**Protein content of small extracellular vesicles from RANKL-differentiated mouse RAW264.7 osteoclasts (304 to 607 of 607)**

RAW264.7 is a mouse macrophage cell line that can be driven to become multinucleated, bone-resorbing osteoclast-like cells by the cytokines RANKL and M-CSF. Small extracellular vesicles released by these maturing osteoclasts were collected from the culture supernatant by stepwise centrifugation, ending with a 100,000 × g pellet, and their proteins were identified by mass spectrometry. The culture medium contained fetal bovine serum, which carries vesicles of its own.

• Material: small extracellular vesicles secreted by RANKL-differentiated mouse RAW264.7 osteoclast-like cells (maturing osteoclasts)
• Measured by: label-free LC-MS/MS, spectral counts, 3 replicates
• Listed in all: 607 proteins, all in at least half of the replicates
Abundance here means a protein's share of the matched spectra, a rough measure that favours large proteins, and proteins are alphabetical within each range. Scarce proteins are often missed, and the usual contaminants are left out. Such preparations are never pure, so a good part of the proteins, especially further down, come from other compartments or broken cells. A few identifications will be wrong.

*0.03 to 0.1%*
ATP-binding cassette sub-family E member 1 (Abce1) [P61222]; Tartrate-resistant acid phosphatase type 5 (Acp5) [Q05117]; Actin, alpha cardiac muscle 1 (Actc1/Acta1) [P68033]; Disintegrin and metalloproteinase domain-containing protein 10 (Adam10) [O35598]; Adenosylhomocysteinase (Ahcy) [P50247]; Aminoacyl tRNA synthase complex-interacting multifunctional protein 2 (Aimp2) [Q8R010]; Aldo-keto reductase family 1 member B1 (Akr1b1) [P45376]; CD166 antigen (Alcam) [Q61490]; Aldehyde dehydrogenase family 3 member B1 (Aldh3b1) [Q80VQ0]; Annexin A11 (Anxa11) [P97384]; Annexin A5 (Anxa5) [P48036]; DNA repair nuclease/redox regulator APEX1 (Apex1) [P28352]; ADP-ribosylation factor-like protein 8A (Arl8a/Arl8b) [Q8VEH3]; Actin-related protein 2/3 complex subunit 3 (Arpc3) [Q9JM76]; Sodium/potassium-transporting ATPase subunit beta-3 (Atp1b3) [P97370]; Plasma membrane calcium-transporting ATPase 1 (Atp2b1/Atp2b2) [G5E829]; ATP synthase F(1) complex catalytic subunit beta, mitochondrial (Atp5f1b) [P56480]; V-type proton ATPase subunit E 1 (Atp6v1e1) [P50518]; Barrier-to-autointegration factor (Banf1) [O54962]; Ribosome biogenesis protein BOP1 (Bop1) [P97452]; Bone marrow stromal antigen 2 (Bst2) [Q8R2Q8]; Calmodulin-1 (Calm1) [P0DP26]; Calpain-5 (Capn5) [O08688]; F-actin-capping protein subunit alpha-1 (Capza1) [P47753]; Catalase (Cat) [P24270]; Cell division cycle and apoptosis regulator protein 1 (Ccar1) [Q8CH18]; C-C motif chemokine 9 (Ccl9) [P51670]; CD2-associated protein (Cd2ap) [Q9JLQ0]; Platelet glycoprotein 4 (Cd36) [Q08857].
Leukocyte surface antigen CD47 (Cd47) [Q61735]; CD63 antigen (Cd63) [P41731]; Calcium homeostasis endoplasmic reticulum protein (Cherp) [Q8CGZ0]; Charged multivesicular body protein 5 (Chmp5) [Q9D7S9]; Chloride intracellular channel protein 4 (Clic4) [Q9QYB1]; Collagen alpha-1(VI) chain (Col6a1) [Q04857]; Coatomer subunit beta (Copb1) [Q9JIF7]; Coatomer subunit beta' (Copb2) [O55029]; Coatomer subunit gamma-1 (Copg1) [Q9QZE5]; Coronin-1B (Coro1b) [Q9WUM3]; Coronin-1C (Coro1c) [Q9WUM4]; Carboxypeptidase N catalytic chain (Cpn1) [Q9JJN5]; Exportin-2 (Cse1l) [Q9ERK4]; Casein kinase II subunit alpha' (Csnk2a2) [O54833]; Cathepsin D (Ctsd) [P18242]; Cathepsin K (Ctsk) [P55097]; NADH-cytochrome b5 reductase 3 (Cyb5r3) [Q9DCN2]; Nucleolar RNA helicase 2 (Ddx21) [Q9JIK5]; Probable ATP-dependent RNA helicase DDX46 (Ddx46) [Q569Z5]; Deoxyribose-phosphate aldolase (Dera) [Q91YP3]; ATP-dependent RNA helicase DHX15 (Dhx15) [O35286]; Disco-interacting protein 2 homolog B (Dip2b) [Q3UH60]; H/ACA ribonucleoprotein complex subunit DKC1 (Dkc1) [Q9ESX5]; DnaJ homolog subfamily A member 2 (Dnaja2) [Q9QYJ0]; Dynamin-1-like protein (Dnm1l) [Q8K1M6]; Dynamin-2 (Dnm2/Dnm3) [P39054]; DNA (cytosine-5)-methyltransferase 1 (Dnmt1) [P13864]; Aspartyl aminopeptidase (Dnpep) [Q9Z2W0]; Dihydropyrimidinase-related protein 2 (Dpysl2) [O08553].
Cytoplasmic dynein 1 intermediate chain 2 (Dync1i2) [O88487]; Cytoplasmic dynein 1 light intermediate chain 1 (Dync1li1) [Q8R1Q8]; EH domain-containing protein 3 (Ehd3) [Q9QXY6]; Eukaryotic translation initiation factor 2 subunit 1 (Eif2s1) [Q6ZWX6]; Eukaryotic translation initiation factor 2 subunit 2 (Eif2s2) [Q99L45]; Eukaryotic translation initiation factor 3 subunit F (Eif3f) [Q9DCH4]; Eukaryotic translation initiation factor 3 subunit L (Eif3l) [Q8QZY1]; Eukaryotic initiation factor 4A-I (Eif4a1) [P60843]; Eukaryotic translation initiation factor 5A-1 (Eif5a) [P63242]; Eukaryotic translation initiation factor 6 (Eif6) [O55135]; EMILIN-2 (Emilin2) [Q8K482]; Protein 4.1 (Epb41) [P48193]; Protein EVI2A (Evi2a) [P20934]; Phenylalanine--tRNA ligase beta subunit (Farsb) [Q9WUA2]; Fibulin-1 (Fbln1) [Q08879]; Fermitin family homolog 3 (Fermt3) [Q8K1B8]; Peptidyl-prolyl cis-trans isomerase FKBP1A (Fkbp1a) [P26883]; Protein flightless-1 homolog (Flii) [Q9JJ28]; Ras GTPase-activating protein-binding protein 1 (G3bp1) [P97855]; Trifunctional purine biosynthetic protein adenosine-3 (Gart) [Q64737]; Guanine nucleotide-binding protein G(i) subunit alpha-2 (Gnai2) [P08752]; Guanine nucleotide-binding protein G(I)/G(S)/G(T) subunit beta-2 (Gnb2) [P62880]; Growth factor receptor-bound protein 2 (Grb2) [Q60631]; Glutamate-rich WD repeat-containing protein 1 (Grwd1) [Q810D6]; H-2 class I histocompatibility antigen, K-D alpha chain (H2-K1) [P01902]; H-2 class I histocompatibility antigen, L-D alpha chain (H2-L) [P01897]; High mobility group protein HMG-I/HMG-Y (Hmga1) [P17095]; Heterogeneous nuclear ribonucleoprotein A/B (Hnrnpab) [Q99020]; Heterogeneous nuclear ribonucleoproteins C1/C2 (Hnrnpc) [Q9Z204].
Heterogeneous nuclear ribonucleoprotein D0 (Hnrnpd) [Q60668]; Heterogeneous nuclear ribonucleoprotein K (Hnrnpk) [P61979]; Heterogeneous nuclear ribonucleoprotein L (Hnrnpl) [Q8R081]; Endoplasmin (Hsp90b1) [P08113]; Insulin-like growth factor-binding protein complex acid labile subunit (Igfals) [P70389]; Inosine-5'-monophosphate dehydrogenase 2 (Impdh2) [P24547]; Importin-4 (Ipo4) [Q8VI75]; IST1 homolog (Ist1) [Q9CX00]; Integrin alpha-M (Itgam) [P05555]; Integral membrane protein 2C (Itm2c) [Q91VK4]; Lysine--tRNA ligase (Kars1) [Q99MN1]; E3 ubiquitin-protein ligase KCMF1 (Kcmf1) [Q80UY2]; Far upstream element-binding protein 2 (Khsrp) [Q3U0V1]; Kinesin-1 heavy chain (Kif5b) [Q61768]; Importin subunit beta-1 (Kpnb1) [P70168]; Plastin-2 (Lcp1) [Q61233]; L-lactate dehydrogenase A chain (Ldha) [P06151]; Galectin-1 (Lgals1) [P16045]; Leupaxin (Lpxn) [Q99N69]; Leucine-rich repeat and guanylate kinase domain-containing protein (Lrguk) [Q9D5S7]; Leucine-rich repeat-containing protein 25 (Lrrc25) [Q8K1T1]; Putative RNA-binding protein Luc7-like 2 (Luc7l2) [Q7TNC4]; Lumican (Lum) [P51885]; Core histone macro-H2A.1 (Macroh2a1) [Q9QZQ8]; Methionine adenosyltransferase 2 subunit beta (Mat2b) [Q99LB6]; Methyl-CpG-binding domain protein 2 (Mbd2) [Q9Z2E1]; S-methyl-5'-thioadenosine phosphorylase (Mtap) [Q9CQ65]; Exosome RNA helicase MTR4 (Mtrex) [Q9CZU3]; Unconventional myosin-XVIIIa (Myo18a) [Q9JMH9].
Unconventional myosin-Ic (Myo1c) [Q9WTI7]; Unconventional myosin-Ie (Myo1e) [E9Q634]; Nascent polypeptide-associated complex subunit alpha, muscle-specific form (Naca) [P70670]; N-acetylneuraminate-9-phosphate synthase (Nans) [Q99J77]; Nucleosome assembly protein 1-like 4 (Nap1l4) [Q78ZA7]; Nucleolin (Ncl) [P09405]; H/ACA ribonucleoprotein complex subunit 2 (Nhp2) [Q9CRB2]; H/ACA ribonucleoprotein complex subunit 3 (Nop10) [Q9CQS2]; Nucleolar protein 16 (Nop16) [Q9CPT5]; Neuroplastin (Nptn) [P97300]; GTPase NRas (Nras) [P08556]; 5'(3')-deoxyribonucleotidase, cytosolic type (Nt5c) [Q9JM14]; Oxysterol-binding protein-related protein 8 (Osbpl8) [B9EJ86]; Proliferation-associated protein 2G4 (Pa2g4) [P50580]; Poly(rC)-binding protein 2 (Pcbp2) [Q61990]; Protein disulfide-isomerase A3 (Pdia3) [P27773]; Phosphoribosylformylglycinamidine synthase (Pfas) [Q5SUR0]; 6-phosphogluconate dehydrogenase, decarboxylating (Pgd) [Q9DCD0]; PHD finger-like domain-containing protein 5A (Phf5a) [P83870]; Urokinase plasminogen activator surface receptor (Plaur) [P35456]; Plectin (Plec) [Q9QXS1]; Phospholipid scramblase 3 (Plscr3) [Q9JIZ9]; Plexin-B2 (Plxnb2) [B2RXS4]; DNA-directed RNA polymerases I, II, and III subunit RPABC5 (Polr2l) [P62876]; Serine/threonine-protein phosphatase PP1-alpha catalytic subunit (Ppp1ca) [P62137]; Serine/threonine-protein phosphatase 2A 65 kDa regulatory subunit A alpha isoform (Ppp2r1a) [Q76MZ3]; Pre-mRNA-processing factor 19 (Prpf19) [Q99KP6]; U4/U6 small nuclear ribonucleoprotein Prp4 (Prpf4) [Q9DAW6]; Pre-mRNA-processing factor 40 homolog A (Prpf40a) [Q9R1C7].
26S proteasome regulatory subunit 6B (Psmc4) [P54775]; 26S proteasome non-ATPase regulatory subunit 11 (Psmd11) [Q8BG32]; 26S proteasome non-ATPase regulatory subunit 12 (Psmd12) [Q9D8W5]; 26S proteasome non-ATPase regulatory subunit 13 (Psmd13) [Q9WVJ2]; 26S proteasome non-ATPase regulatory subunit 4 (Psmd4) [O35226]; Pumilio homolog 3 (Pum3) [Q8BKS9]; Transcriptional regulator protein Pur-beta (Purb) [O35295]; Transmembrane protein C16orf54 homolog (Q8C708); Ras-related protein Rab-8B (Rab8b) [P61028]; Ras-related C3 botulinum toxin substrate 1 (Rac1) [P63001]; Ras-related protein Ral-A (Rala) [P63321]; Ras-related protein Ral-B (Ralb) [Q9JIW9]; Ran-specific GTPase-activating protein (Ranbp1) [P34022]; Ras-related protein Rap-1A (Rap1a) [P62835]; Histone-binding protein RBBP7 (Rbbp7) [Q60973]; RNA-binding protein 25 (Rbm25) [B2RY56]; RNA-binding protein 3 (Rbm3) [O89086]; Rho-related GTP-binding protein RhoG (Rhog) [P84096]; Ribosome production factor 2 homolog (Rpf2) [Q9JJ80]; Large ribosomal subunit protein eL21 (Rpl21) [O09167]; Large ribosomal subunit protein eL22 (Rpl22) [P67984]; Large ribosomal subunit protein eL32 (Rpl32) [P62911]; Large ribosomal subunit protein eL42 (Rpl36a) [P83882]; Large ribosomal subunit protein uL6 (Rpl9) [P51410]; Small ribosomal subunit protein uS15 (Rps13) [P62301]; Small ribosomal subunit protein eS21 (Rps21) [Q9CQR2]; Small ribosomal subunit protein uS12 (Rps23) [P62267]; Small ribosomal subunit protein eS24 (Rps24) [P62849]; Small ribosomal subunit protein eS27 (Rps27/Rps27l) [Q6ZWU9].
Reticulon-4 (Rtn4) [Q99P72]; RuvB-like 2 (Ruvbl2) [Q9WTM5]; Protein S100-A11 (S100a11) [P50543]; Secretory carrier-associated membrane protein 2 (Scamp2) [Q9ERN0]; SEC23-interacting protein (Sec23ip) [Q6NZC7]; Protein transport protein Sec31A (Sec31a) [Q3UPL0]; Septin-2 (Septin2) [P42208]; SH3 domain-binding glutamic acid-rich-like protein 3 (Sh3bgrl3) [Q91VW3]; Tyrosine-protein phosphatase non-receptor type substrate 1 (Sirpa) [P97797]; Neutral amino acid transporter B(0) (Slc1a5) [P51912]; Glucose-6-phosphate exchanger SLC37A2 (Slc37a2) [Q9WU81]; Sodium-coupled neutral amino acid symporter 2 (Slc38a2) [Q8CFE6]; Choline transporter-like protein 1 (Slc44a1) [Q6X893]; Spermine synthase (Sms) [P97355]; U2 small nuclear ribonucleoprotein A' (Snrpa1) [P57784]; Small nuclear ribonucleoprotein-associated protein B (Snrpb/Snrpn) [P27048]; Small nuclear ribonucleoprotein Sm D2 (Snrpd2) [P62317]; Superoxide dismutase [Cu-Zn] (Sod1) [P08228]; Sequestosome-1 (Sqstm1) [Q64337]; Spermidine synthase (Srm) [Q64674]; Serine/arginine repetitive matrix protein 1 (Srrm1) [Q52KI8]; Serine/arginine repetitive matrix protein 2 (Srrm2) [Q8BTI8]; Serine/arginine-rich splicing factor 1 (Srsf1) [Q6PDM2]; Serine/arginine-rich splicing factor 5 (Srsf5) [O35326]; Serine/arginine-rich splicing factor 6 (Srsf6) [Q3TWW8]; Lupus La protein homolog (Ssb) [P32067]; Hsc70-interacting protein (St13) [Q99L47]; Stress-induced-phosphoprotein 1 (Stip1) [Q60864]; Stomatin (Stom) [P54116].
Serine-threonine kinase receptor-associated protein (Strap) [Q9Z1Z2]; Syntaxin-binding protein 3 (Stxbp3) [Q60770]; Activated RNA polymerase II transcriptional coactivator p15 (Sub1) [P11031]; Protein-glutamine gamma-glutamyltransferase 2 (Tgm2) [P21981]; Tumor necrosis factor receptor superfamily member 11A (Tnfrsf11a) [O35305]; TNFAIP3-interacting protein 1 (Tnip1) [Q9WUU8]; TNFAIP3-interacting protein 2 (Tnip2) [Q99JG7]; Transcription intermediary factor 1-beta (Trim28) [Q62318]; Pre-rRNA-processing protein TSR1 homolog (Tsr1) [Q5SWD9]; Tubulin--tyrosine ligase-like protein 12 (Ttll12) [Q3UDE2]; Protein tweety homolog 3 (Ttyh3) [Q6P5F7]; Tubulin alpha-1C chain (Tuba1c) [P68373]; Tubulin gamma-1 chain (Tubg1/Tubg2) [P83887]; Ubiquitin-like modifier-activating enzyme 5 (Uba5) [Q8VE47]; E3 ubiquitin-protein ligase UBR4 (Ubr4) [A2AN08]; Ubiquitin carboxyl-terminal hydrolase 5 (Usp5) [P56399]; Vesicle-associated membrane protein 3 (Vamp3) [P63024]; Vasodilator-stimulated phosphoprotein (Vasp) [P70460]; Synaptic vesicle membrane protein VAT-1 homolog (Vat1) [Q62465]; Vacuolar protein sorting-associated protein 28 homolog (Vps28) [Q9D1C8]; Vacuolar protein sorting-associated protein 35 (Vps35) [Q9EQH3]; Vacuolar protein sorting-associated protein 37B (Vps37b) [Q8R0J7]; Serine/threonine-protein kinase VRK1 (Vrk1) [Q80X41]; 14-3-3 protein theta (Ywhaq) [P68254].

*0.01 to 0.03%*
Cytosolic acyl coenzyme A thioester hydrolase (Acot7) [Q91V12]; Adenylosuccinate synthetase isozyme 1 (Adss1) [P28650]; Mineralization regulator ANKH (Ankh) [Q9JHZ2]; V-type proton ATPase subunit d 2 (Atp6v0d2) [Q80SY3]; Beta-1,4-glucuronyltransferase 1 (B4gat1) [Q8BWP8]; Lys-63-specific deubiquitinase BRCC36 (Brcc3) [P46737]; Coiled-coil and C2 domain-containing protein 1B (Cc2d1b) [Q8BRN9]; Coiled-coil domain-containing protein 22 (Ccdc22) [Q9JIG7].
CD109 antigen (Cd109) [Q8R422]; CD180 antigen (Cd180) [Q62192]; Macrosialin (Cd68) [P31996]; C-type lectin domain family 11 member A (Clec11a) [O88200]; Beta-catenin-like protein 1 (Ctnnbl1) [Q9CWL8]; CTP synthase 1 (Ctps1) [P70698]; Dynactin subunit 1 (Dctn1) [O08788]; Spliceosome RNA helicase Ddx39b (Ddx39b) [Q9Z1N5].
Eukaryotic translation initiation factor 3 subunit H (Eif3h) [Q91WK2]; Eukaryotic translation initiation factor 4E (Eif4e) [P63073]; Peptidyl-prolyl cis-trans isomerase FKBP4 (Fkbp4) [P30416]; Flotillin-1 (Flot1) [O08917]; Ferric-chelate reductase 1 (FRRS1) [Q8K385]; Galactokinase (Galk1) [Q9R0N0]; N-acetylgalactosaminyltransferase 7 (Galnt7) [Q80VA0]; Rab GDP dissociation inhibitor alpha (Gdi1) [P50396].
Golgi apparatus protein 1 (Glg1) [Q61543]; Glycosylated lysosomal membrane protein (Glmp) [Q9JHJ3]; Mannose-1-phosphate guanylyltransferase regulatory subunit alpha (Gmppa) [Q922H4]; GMP synthase [glutamine-hydrolyzing] (Gmps) [Q3THK7]; Histone deacetylase 1 (Hdac1/Hdac2) [O09106]; Hexokinase-3 (Hk3) [Q3TRM8]; Heat shock 70 kDa protein 1-like (Hspa1l) [P16627]; E3 ubiquitin-protein ligase Itchy (Itch) [Q8C863].
Integrin alpha-V (Itgav) [P43406]; Integrin beta-3 (Itgb3) [O54890]; Kelch repeat and BTB domain-containing protein 11 (Kbtbd11) [Q8BNW9]; Microtubule-associated protein RP/EB family member 2 (Mapre2) [Q8R001]; S-adenosylmethionine synthase isoform type-2 (Mat2a) [Q3THS6]; Methyl-CpG-binding domain protein 3 (Mbd3) [Q9Z2D8]; Malate dehydrogenase, cytoplasmic (Mdh1) [P14152]; Putative helicase MOV-10 (Mov10) [P23249].
Metastasis-associated protein MTA2 (Mta2) [Q9R190]; MKI67 FHA domain-interacting nucleolar phosphoprotein (Nifk) [Q91VE6]; Nucleoside diphosphate kinase A (Nme1/Nme2) [P15532]; Vesicle-fusing ATPase (Nsf) [P46460]; 2'-5'-oligoadenylate synthase 3 (Oas3) [Q8VI93]; Obg-like ATPase 1 (Ola1) [Q9CZ30]; Platelet-activating factor acetylhydrolase IB subunit alpha2 (Pafah1b2) [Q61206]; Phosphoglycerate kinase 2 (Pgk2) [P09041].
6-phosphogluconolactonase (Pgls) [Q9CQ60]; Protein arginine N-methyltransferase 1 (Prmt1) [Q9JIF0]; 26S proteasome non-ATPase regulatory subunit 14 (Psmd14) [O35593]; Prostaglandin E synthase 3 (Ptges3) [Q9R0Q7]; Tyrosine-protein phosphatase non-receptor type 6 (Ptpn6) [P29351]; Ras-related protein Rab-1A (Rab1a) [P62821]; Ras-related protein Rab-21 (Rab21) [P35282]; Ras-related protein Rab-5C (Rab5c) [P35278].
E3 ubiquitin-protein ligase RNF149 (Rnf149) [Q3U2C5]; RNA-binding protein with serine-rich domain 1 (Rnps1) [Q99M28]; Large ribosomal subunit protein eL34 (Rpl34) [Q9D1R9]; Large ribosomal subunit protein eL38 (Rpl38) [Q9JJI8]; RRP12-like protein (Rrp12) [Q6P5B0]; Serine hydroxymethyltransferase, cytosolic (Shmt1) [P50431]; SLIT-ROBO Rho GTPase-activating protein 2 (Srgap2) [Q91Z67]; Sorcin (Sri) [Q6P069].
Transportin-1 (Tnpo1) [Q8BFY9]; DNA topoisomerase 2-alpha (Top2a) [Q01320]; Thioredoxin-like protein 1 (Txnl1) [Q8CDN6]; Ubiquitin conjugation factor E4 B (Ube4b) [Q9ES00]; Uroporphyrinogen decarboxylase (Urod) [P70697]; Ubiquitin carboxyl-terminal hydrolase 14 (Usp14) [Q9JMA1]; Vesicle-associated membrane protein 8 (Vamp8) [O70404]; Vacuolar protein sorting-associated protein 29 (Vps29) [Q9QZ88].
Vacuolar protein sorting-associated protein 4A (Vps4a) [Q8VEJ9]; Actin-binding protein WASF2 (Wasf2) [Q8BH43]; WD repeat-containing protein 1 (Wdr1) [O88342]; WD repeat-containing protein 91 (Wdr91) [Q7TMQ7]; Xaa-Pro aminopeptidase 1 (Xpnpep1) [Q6P1B1].